**Orc2 (Origin recognition complex subunit 2) in Drosophila melanogaster**

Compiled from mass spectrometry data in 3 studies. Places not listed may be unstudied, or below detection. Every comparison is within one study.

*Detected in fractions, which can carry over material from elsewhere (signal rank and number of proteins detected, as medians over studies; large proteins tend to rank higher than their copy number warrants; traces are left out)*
  embryo, nucleus: no. 690 of 3600 (1 study)

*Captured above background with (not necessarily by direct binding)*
  anti-GFP pull-downs from embryos of Drosophila melanogaster | ORC2-GFP pull-down vs Oregon R control pull-down | quantified only in ORC2-GFP (n=3)
  nuclear extracts of Drosophila S2 cells | hangover-GFP anti-GFP IP vs untagged control anti-GFP IP | 4.3-fold (n=3)